**P2ry1 – P2Y purinoceptor 1 in Mus musculus [P49650]**

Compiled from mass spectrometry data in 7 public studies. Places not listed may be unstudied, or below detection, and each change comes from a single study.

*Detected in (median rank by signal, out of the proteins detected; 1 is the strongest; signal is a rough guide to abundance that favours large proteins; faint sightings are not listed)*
- MIN6 cells | rank 3200 of 8300 (1 study)
- kidney glomerulus | rank 4700 of 8800 (1 study)
- brain | rank 5000 of 8300 (1 study)
- glomeruli | rank 6200 of 9700 (1 study)

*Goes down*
- Slc6a6 (TauT) knockout vs wild type [Lin-negative leukemia stem cells sorted from spleens of leukemic mice]: 1.7x (n=5)

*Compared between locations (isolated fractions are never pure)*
- dorsal spinal cord vs dorsal root ganglia [Mus musculus]: quantified only in Spinal cord (n=6)

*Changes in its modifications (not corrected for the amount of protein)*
- S346 phosphorylation (P49650): Ybx1 shRNA knockdown vs non-targeting shRNA [mouse Ba/F3 pro-B cells expressing JAK2 V617F]: 2.7x lower (n=4)
- S352 phosphorylation (P49650): EPO vs untreated, wild-type JAK2 [mouse Ba/F3 pro-B cells expressing JAK2]: 1.8x lower (n=4)
- S352 phosphorylation (P49650): ruxolitinib and EPO vs EPO alone, wild-type JAK2 [mouse Ba/F3 pro-B cells expressing JAK2]: 2.1x higher (n=4)
- S352 phosphorylation (P49650): Ybx1 shRNA knockdown vs non-targeting shRNA [mouse Ba/F3 pro-B cells expressing JAK2 V617F]: 2.4x higher (n=4)
- S354 phosphorylation (P49650): JAK2 V617F vs wild-type JAK2, both untreated [mouse Ba/F3 pro-B cells expressing JAK2]: 2.5x higher (n=4)
- S354 phosphorylation (P49650): EPO vs untreated, wild-type JAK2 [mouse Ba/F3 pro-B cells expressing JAK2]: 2.2x lower (n=4)
- S354 phosphorylation (P49650): ruxolitinib and EPO vs EPO alone, wild-type JAK2 [mouse Ba/F3 pro-B cells expressing JAK2]: 3.7x higher (n=4)